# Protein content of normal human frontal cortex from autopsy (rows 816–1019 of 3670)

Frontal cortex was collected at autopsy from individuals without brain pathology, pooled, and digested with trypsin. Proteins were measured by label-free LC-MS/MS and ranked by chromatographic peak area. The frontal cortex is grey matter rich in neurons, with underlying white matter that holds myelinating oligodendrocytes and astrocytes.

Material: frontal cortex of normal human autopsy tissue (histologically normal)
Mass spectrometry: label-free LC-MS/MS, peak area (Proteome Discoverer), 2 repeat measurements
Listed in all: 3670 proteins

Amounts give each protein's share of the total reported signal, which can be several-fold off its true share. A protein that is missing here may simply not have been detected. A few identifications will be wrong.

| Rank | Gene | Protein | Abundance (ppm) | Detected in |
| --- | --- | --- | --- | --- |
| 816 | HIBADH | 3-hydroxyisobutyrate dehydrogenase, mitochondrial | 110 | 2/2 |
| 817 | ERP29 | Endoplasmic reticulum resident protein 29 | 110 | 2/2 |
| 818 | KIF5A | Kinesin heavy chain isoform 5A | 110 | 2/2 |
| 819 | KIF5C | Kinesin heavy chain isoform 5C | 110 | 2/2 |
| 820 | CSTB | Cystatin-B | 110 | 2/2 |
| 821 | PPP5C | Serine/threonine-protein phosphatase 5 | 110 | 2/2 |
| 822 | PPP1R7 | Protein phosphatase 1 regulatory subunit 7 | 110 | 2/2 |
| 823 | LY6H | Lymphocyte antigen 6H | 110 | 2/2 |
| 824 | NDUFS4 | NADH dehydrogenase [ubiquinone] iron-sulfur protein 4, mitochondrial | 110 | 2/2 |
| 825 | CDH2 | Cadherin-2 | 110 | 2/2 |
| 826 | SCAMP1 | Secretory carrier-associated membrane protein 1 | 110 | 2/2 |
| 827 | SCCPDH | Saccharopine dehydrogenase-like oxidoreductase | 110 | 2/2 |
| 828 | CPLX1 | Complexin-1 | 110 | 2/2 |
| 829 | FGB | Fibrinogen beta chain | 110 | 2/2 |
| 830 | DCTN1 | Dynactin subunit 1 | 110 | 2/2 |
| 831 | RPLP0 | Large ribosomal subunit protein uL10 | 110 | 2/2 |
| 832 | IGHA1 | Immunoglobulin heavy constant alpha 1 | 110 | 2/2 |
| 833 | SH3BGRL | Adapter SH3BGRL | 110 | 2/2 |
| 834 | CRYZ | Quinone oxidoreductase | 110 | 2/2 |
| 835 | CPNE4 | Copine-4 | 110 | 2/2 |
| 836 | PRKACA | cAMP-dependent protein kinase catalytic subunit alpha | 110 | 2/2 |
| 837 | MYH10 | Myosin-10 | 110 | 2/2 |
| 838 | ICAM5 | Intercellular adhesion molecule 5 | 110 | 2/2 |
| 839 | SFXN3 | Sideroflexin-3 | 110 | 2/2 |
| 840 | MYH9 | Myosin-9 | 110 | 2/2 |
| 841 | FABP5 | Fatty acid-binding protein 5 | 110 | 2/2 |
| 842 | NIT2 | Omega-amidase NIT2 | 110 | 2/2 |
| 843 | BSN | Protein bassoon | 110 | 2/2 |
| 844 | KIF5B | Kinesin-1 heavy chain | 110 | 2/2 |
| 845 | OGDHL | 2-oxoglutarate dehydrogenase-like, mitochondrial | 110 | 2/2 |
| 846 | ILF2 | Interleukin enhancer-binding factor 2 | 110 | 2/2 |
| 847 | DMXL2 | DmX-like protein 2 | 110 | 2/2 |
| 848 | CRYL1 | Lambda-crystallin homolog | 110 | 2/2 |
| 849 | MAP4 | Microtubule-associated protein 4 | 110 | 2/2 |
| 850 | NME2P1 | Putative nucleoside diphosphate kinase | 110 | 2/2 |
| 851 | ASAH1 | Acid ceramidase | 110 | 2/2 |
| 852 | MATR3 | Matrin-3 | 110 | 2/2 |
| 853 | TBCA | Tubulin-specific chaperone A | 110 | 2/2 |
| 854 | ATP2A1 | Sarcoplasmic/endoplasmic reticulum calcium ATPase 1 | 110 | 2/2 |
| 855 | CNRIP1 | CB1 cannabinoid receptor-interacting protein 1 | 110 | 2/2 |
| 856 | CYB5R3 | NADH-cytochrome b5 reductase 3 | 110 | 2/2 |
| 857 | RPL7 | Large ribosomal subunit protein uL30 | 110 | 2/2 |
| 858 | BDH1 | D-beta-hydroxybutyrate dehydrogenase, mitochondrial | 100 | 2/2 |
| 859 | GPX1 | Glutathione peroxidase 1 | 100 | 2/2 |
| 860 | RACK1 | Small ribosomal subunit protein RACK1 | 100 | 2/2 |
| 861 | TBCB | Tubulin-folding cofactor B | 100 | 2/2 |
| 862 | RPL14 | Large ribosomal subunit protein eL14 | 100 | 2/2 |
| 863 | NDUFA7 | NADH dehydrogenase [ubiquinone] 1 alpha subcomplex subunit 7 | 100 | 2/2 |
| 864 | ALDH1L2 | Mitochondrial 10-formyltetrahydrofolate dehydrogenase | 100 | 2/2 |
| 865 | BLVRA | Biliverdin reductase A | 100 | 2/2 |
| 866 | DLG1 | Disks large homolog 1 | 100 | 2/2 |
| 867 | C3 | Complement C3 | 100 | 2/2 |
| 868 | RPL12 | Large ribosomal subunit protein uL11 | 100 | 2/2 |
| 869 | COA3 | Cytochrome c oxidase assembly factor 3 homolog, mitochondrial | 100 | 2/2 |
| 870 | GLOD4 | Glyoxalase domain-containing protein 4 | 100 | 2/2 |
| 871 | PDHX | Pyruvate dehydrogenase protein X component, mitochondrial | 100 | 2/2 |
| 872 | LETM1 | Mitochondrial proton/calcium exchanger protein | 100 | 2/2 |
| 873 | HSD17B12 | Very-long-chain 3-oxoacyl-CoA reductase | 100 | 2/2 |
| 874 | SCG2 | Secretogranin-2 | 100 | 2/2 |
| 875 | CST3 | Cystatin-C | 100 | 2/2 |
| 876 | ARL3 | ADP-ribosylation factor-like protein 3 | 100 | 2/2 |
| 877 | RAP2A | Ras-related protein Rap-2a | 100 | 2/2 |
| 878 | NCALD | Neurocalcin-delta | 100 | 2/2 |
| 879 | FLOT1 | Flotillin-1 | 100 | 2/2 |
| 880 | ATIC | Bifunctional purine biosynthesis protein ATIC | 100 | 2/2 |
| 881 | SFPQ | Splicing factor, proline- and glutamine-rich | 100 | 2/2 |
| 882 | S100A6 | Protein S100-A6 | 100 | 2/2 |
| 883 | XRCC6 | X-ray repair cross-complementing protein 6 | 100 | 2/2 |
| 884 | VTA1 | Vacuolar protein sorting-associated protein VTA1 homolog | 100 | 2/2 |
| 885 | HNRNPH3 | Heterogeneous nuclear ribonucleoprotein H3 | 100 | 2/2 |
| 886 | DDX17 | Probable ATP-dependent RNA helicase DDX17 | 99 | 2/2 |
| 887 | NDUFS7 | NADH dehydrogenase [ubiquinone] iron-sulfur protein 7, mitochondrial | 99 | 2/2 |
| 888 | RTCB | RNA-splicing ligase RtcB homolog | 99 | 2/2 |
| 889 | HSD17B4 | Peroxisomal multifunctional enzyme type 2 | 99 | 2/2 |
| 890 | GAPDHS | Glyceraldehyde-3-phosphate dehydrogenase, testis-specific | 99 | 2/2 |
| 891 | SYT2 | Synaptotagmin-2 | 99 | 2/2 |
| 892 | CLVS1 | Clavesin-1 | 98 | 2/2 |
| 893 | SCAMP5 | Secretory carrier-associated membrane protein 5 | 98 | 2/2 |
| 894 | EIF5 | Eukaryotic translation initiation factor 5 | 98 | 2/2 |
| 895 | ADAP1 | Arf-GAP with dual PH domain-containing protein 1 | 97 | 2/2 |
| 896 | PAFAH1B3 | Platelet-activating factor acetylhydrolase IB subunit alpha1 | 97 | 2/2 |
| 897 | CLTA | Clathrin light chain A | 97 | 2/2 |
| 898 | NDUFS5 | NADH dehydrogenase [ubiquinone] iron-sulfur protein 5 | 97 | 2/2 |
| 899 | NAP1L4 | Nucleosome assembly protein 1-like 4 | 97 | 2/2 |
| 900 | ARL8A | ADP-ribosylation factor-like protein 8A | 96 | 2/2 |
| 901 | MED12 | Mediator of RNA polymerase II transcription subunit 12 | 96 | 1/2 |
| 902 | NUDT3 | Diphosphoinositol polyphosphate phosphohydrolase 1 | 96 | 2/2 |
| 903 | CALB1 | Calbindin | 96 | 2/2 |
| 904 | ACLY | ATP-citrate synthase | 96 | 2/2 |
| 905 | S100A1 | Protein S100-A1 | 95 | 2/2 |
| 906 | XRCC5 | X-ray repair cross-complementing protein 5 | 95 | 2/2 |
| 907 | CNTNAP2 | Contactin-associated protein-like 2 | 95 | 2/2 |
| 908 | LASP1 | LIM and SH3 domain protein 1 | 95 | 2/2 |
| 909 | APOE | Apolipoprotein E | 95 | 2/2 |
| 910 | ERMN | Ermin | 94 | 2/2 |
| 911 | PPP2R5C | Serine/threonine-protein phosphatase 2A 56 kDa regulatory subunit gamma isoform | 94 | 2/2 |
| 912 | CCT5 | T-complex protein 1 subunit epsilon | 94 | 2/2 |
| 913 | RPL30 | Large ribosomal subunit protein eL30 | 94 | 2/2 |
| 914 | APEH | Acylamino-acid-releasing enzyme | 94 | 2/2 |
| 915 | NDUFB1 | NADH dehydrogenase [ubiquinone] 1 beta subcomplex subunit 1 | 94 | 1/2 |
| 916 | FIS1 | Mitochondrial fission 1 protein | 93 | 2/2 |
| 917 | DDX5 | Probable ATP-dependent RNA helicase DDX5 | 93 | 2/2 |
| 918 | PHF24 | PHD finger protein 24 | 93 | 2/2 |
| 919 | PPP2R5D | Serine/threonine-protein phosphatase 2A 56 kDa regulatory subunit delta isoform | 93 | 2/2 |
| 920 | MAP1LC3B2 | Microtubule-associated protein 1 light chain 3 beta 2 | 93 | 2/2 |
| 921 | USP14 | Ubiquitin carboxyl-terminal hydrolase 14 | 93 | 2/2 |
| 922 | PFDN2 | Prefoldin subunit 2 | 93 | 2/2 |
| 923 | BSG | Basigin | 93 | 2/2 |
| 924 | ACAT2 | Acetyl-CoA acetyltransferase, cytosolic | 92 | 2/2 |
| 925 | MYDGF | Myeloid-derived growth factor | 92 | 2/2 |
| 926 | ERLIN1 | Erlin-1 | 92 | 1/2 |
| 927 | ARL8B | ADP-ribosylation factor-like protein 8B | 92 | 2/2 |
| 928 | ATP5ME | ATP synthase F(0) complex subunit e, mitochondrial | 92 | 2/2 |
| 929 | MT-ND5 | NADH-ubiquinone oxidoreductase chain 5 | 92 | 2/2 |
| 930 | AK3 | GTP:AMP phosphotransferase AK3, mitochondrial | 91 | 2/2 |
| 931 | RPL5 | Large ribosomal subunit protein uL18 | 91 | 2/2 |
| 932 | SAMM50 | Sorting and assembly machinery component 50 homolog | 91 | 2/2 |
| 933 | ATL1 | Atlastin-1 | 91 | 2/2 |
| 934 | H1-0 | Histone H1.0 | 91 | 2/2 |
| 935 | HUWE1 | E3 ubiquitin-protein ligase HUWE1 | 91 | 2/2 |
| 936 | DKK3 | Dickkopf-related protein 3 | 91 | 2/2 |
| 937 | PABPC1 | Polyadenylate-binding protein 1 | 90 | 2/2 |
| 938 | UBE2O | (E3-independent) E2 ubiquitin-conjugating enzyme | 90 | 2/2 |
| 939 | P4HB | Protein disulfide-isomerase | 90 | 2/2 |
| 940 | PCYOX1 | Prenylcysteine oxidase 1 | 90 | 2/2 |
| 941 | CPNE5 | Copine-5 | 90 | 2/2 |
| 942 | RPS8 | Small ribosomal subunit protein eS8 | 90 | 2/2 |
| 943 | EIF5A | Eukaryotic translation initiation factor 5A-1 | 90 | 2/2 |
| 944 | PCCB | Propionyl-CoA carboxylase beta chain, mitochondrial | 90 | 2/2 |
| 945 | NDUFB9 | NADH dehydrogenase [ubiquinone] 1 beta subcomplex subunit 9 | 90 | 2/2 |
| 946 | PPIB | Peptidyl-prolyl cis-trans isomerase B | 90 | 2/2 |
| 947 | PPP2R2A | Serine/threonine-protein phosphatase 2A 55 kDa regulatory subunit B alpha isoform | 89 | 2/2 |
| 948 | EPN1 | Epsin-1 | 89 | 2/2 |
| 949 | CALB2 | Calretinin | 89 | 2/2 |
| 950 | GPX4 | Phospholipid hydroperoxide glutathione peroxidase GPX4 | 89 | 2/2 |
| 951 | SLC4A4 | Electrogenic sodium bicarbonate cotransporter 1 | 89 | 2/2 |
| 952 | MACROH2A1 | Core histone macro-H2A.1 | 89 | 2/2 |
| 953 | BCAS1 | Breast carcinoma-amplified sequence 1 | 89 | 2/2 |
| 954 | TTYH1 | Protein tweety homolog 1 | 89 | 2/2 |
| 955 | CAPNS2 | Calpain small subunit 2 | 88 | 2/2 |
| 956 | PSMA5 | Proteasome subunit alpha type-5 | 88 | 2/2 |
| 957 | PDCD6 | Programmed cell death protein 6 | 88 | 2/2 |
| 958 | ACYP2 | Acylphosphatase-2 | 87 | 2/2 |
| 959 | NEDD8 | Ubiquitin-like protein NEDD8 | 87 | 2/2 |
| 960 | RGS7 | Regulator of G-protein signaling 7 | 87 | 2/2 |
| 961 | ATP5MK | ATP synthase F(0) complex subunit k, mitochondrial | 87 | 1/2 |
| 962 | PGRMC1 | Membrane-associated progesterone receptor component 1 | 87 | 2/2 |
| 963 | TPRG1L | Tumor protein p63-regulated gene 1-like protein | 87 | 2/2 |
| 964 | PNPO | Pyridoxine-5'-phosphate oxidase | 87 | 2/2 |
| 965 | TLN2 | Talin-2 | 87 | 2/2 |
| 966 | CADM1 | Cell adhesion molecule 1 | 86 | 2/2 |
| 967 | RPH3A | Rabphilin-3A | 86 | 2/2 |
| 968 | RAP2B | Ras-related protein Rap-2b | 86 | 2/2 |
| 969 | TXNL1 | Thioredoxin-like protein 1 | 86 | 2/2 |
| 970 | RPS3A | Small ribosomal subunit protein eS1 | 85 | 2/2 |
| 971 | KRT73 | Keratin, type II cytoskeletal 73 | 85 | 2/2 |
| 972 | FKBP4 | Peptidyl-prolyl cis-trans isomerase FKBP4 | 85 | 2/2 |
| 973 | ADAM23 | Disintegrin and metalloproteinase domain-containing protein 23 | 85 | 2/2 |
| 974 | SNX3 | Sorting nexin-3 | 85 | 2/2 |
| 975 | TMEM109 | Voltage-gated monoatomic cation channel TMEM109 | 84 | 2/2 |
| 976 | NCEH1 | Neutral cholesterol ester hydrolase 1 | 84 | 2/2 |
| 977 | TOLLIP | Toll-interacting protein | 84 | 2/2 |
| 978 | KHSRP | Far upstream element-binding protein 2 | 84 | 2/2 |
| 979 | RBMXL1 | RNA binding motif protein, X-linked-like-1 | 84 | 1/2 |
| 980 | DYNC1I1 | Cytoplasmic dynein 1 intermediate chain 1 | 84 | 2/2 |
| 981 | LRRC59 | Leucine-rich repeat-containing protein 59 | 84 | 2/2 |
| 982 | DYNLT3 | Dynein light chain Tctex-type 3 | 84 | 2/2 |
| 983 | DHX9 | ATP-dependent RNA helicase A | 84 | 2/2 |
| 984 | SLC2A3 | Solute carrier family 2, facilitated glucose transporter member 3 | 83 | 2/2 |
| 985 | CPNE6 | Copine-6 | 83 | 2/2 |
| 986 | RPS16 | Small ribosomal subunit protein uS9 | 83 | 2/2 |
| 987 | AP3B2 | AP-3 complex subunit beta-2 | 83 | 2/2 |
| 988 | ELOB | Elongin-B | 83 | 2/2 |
| 989 | HNRNPL | Heterogeneous nuclear ribonucleoprotein L | 83 | 2/2 |
| 990 | PPME1 | Protein phosphatase methylesterase 1 | 82 | 2/2 |
| 991 | TNC | Tenascin | 82 | 2/2 |
| 992 | CAB39 | Calcium-binding protein 39 | 82 | 2/2 |
| 993 | CSNK2B | Casein kinase II subunit beta | 82 | 2/2 |
| 994 | COX7A1 | Cytochrome c oxidase subunit 7A1, mitochondrial | 82 | 1/2 |
| 995 | DEFA3 | Neutrophil defensin 3 | 81 | 2/2 |
| 996 | UQCRFS1P1 | Putative cytochrome b-c1 complex subunit Rieske-like protein 1 | 81 | 2/2 |
| 997 | HSDL2 | Hydroxysteroid dehydrogenase-like protein 2 | 81 | 2/2 |
| 998 | SH3BGRL3 | SH3 domain-binding glutamic acid-rich-like protein 3 | 80 | 2/2 |
| 999 | S100A13 | Protein S100-A13 | 80 | 2/2 |
| 1000 | NUDT21 | Cleavage and polyadenylation specificity factor subunit 5 | 80 | 2/2 |
| 1001 | ALAD | Delta-aminolevulinic acid dehydratase | 80 | 2/2 |
| 1002 | EHD1 | EH domain-containing protein 1 | 80 | 2/2 |
| 1003 | ACAA2 | 3-ketoacyl-CoA thiolase, mitochondrial | 80 | 2/2 |
| 1004 | RPL4 | Large ribosomal subunit protein uL4 | 80 | 2/2 |
| 1005 | MTX2 | Metaxin-2 | 79 | 2/2 |
| 1006 | AK4 | Adenylate kinase 4, mitochondrial | 79 | 2/2 |
| 1007 | RAB21 | Ras-related protein Rab-21 | 79 | 2/2 |
| 1008 | PAICS | Bifunctional phosphoribosylaminoimidazole carboxylase/phosphoribosylaminoimidazole succinocarboxamide synthetase | 79 | 2/2 |
| 1009 | SERPINA3 | Alpha-1-antichymotrypsin | 79 | 2/2 |
| 1010 | BDH2 | Dehydrogenase/reductase SDR family member 6 | 79 | 2/2 |
| 1011 | NANS | N-acetylneuraminate-9-phosphate synthase | 78 | 2/2 |
| 1012 | KRT10 | Keratin, type I cytoskeletal 10 | 78 | 1/2 |
| 1013 | ATP2A3 | Sarcoplasmic/endoplasmic reticulum calcium ATPase 3 | 78 | 2/2 |
| 1014 | CPNE8 | Copine-8 | 78 | 2/2 |
| 1015 | ARMC1 | Armadillo repeat-containing protein 1 | 78 | 2/2 |
| 1016 | RPL27A | Large ribosomal subunit protein uL15 | 78 | 2/2 |
| 1017 | CLASP2 | CLIP-associating protein 2 | 78 | 2/2 |
| 1018 | ACAA1 | 3-ketoacyl-CoA thiolase, peroxisomal | 78 | 2/2 |
| 1019 | PITPNB | Phosphatidylinositol transfer protein beta isoform | 77 | 2/2 |